Arabidopsis thaliana FKBP17-1 (Peptidyl-prolyl cis-trans isomerase FKBP17-1, chloroplastic)

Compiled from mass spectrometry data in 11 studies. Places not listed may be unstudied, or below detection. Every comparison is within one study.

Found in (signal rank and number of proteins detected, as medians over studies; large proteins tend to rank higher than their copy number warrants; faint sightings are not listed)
rosette: rank 1700 of 4600 (2 studies, 1500 to 1800)
leaf: rank 1800 of 3300 (2 studies, 1200 to 2300)
seedling: rank 3500 of 5800 (5 studies, 3100 to 4400)

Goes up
whole seedlings of Arabidopsis thaliana Col-0 grown 3 days in the dark | 72 h white light vs 0 h (etiolated) | 2.4-fold (n=3)
whole seedlings of Arabidopsis thaliana Col-0 grown 3 days in the dark | 96 h white light vs 0 h (etiolated) | 2.5-fold (n=3)
15-day-old Arabidopsis thaliana Col-0 seedlings grown on MS agar with 1% sucrose | deg1 mutant vs wild type after 24 h in liquid medium | 1.7-fold (n=5)

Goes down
leaves of 28-day-old Arabidopsis thaliana plants | pNHP1 line vs wild type | 1.9-fold (n=3)
leaves of 28-day-old Arabidopsis thaliana plants | pNHP2 line vs wild type | 2.2-fold (n=3)
seedlings of Arabidopsis thaliana Col-0 | 150 mM NaCl for 2 days vs untreated, in Col-0 | 4.1-fold (n=3)